Title: ELN – Elastin in Felis catus

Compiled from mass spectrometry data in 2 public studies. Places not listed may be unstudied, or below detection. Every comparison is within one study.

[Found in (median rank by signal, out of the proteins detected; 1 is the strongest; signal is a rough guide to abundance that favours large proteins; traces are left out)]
connective tissue; no. 36 of 1800 (1 study)
blood serum; no. 530 of 1600 (1 study)
skeletal muscle; no. 860 of 2100 (1 study)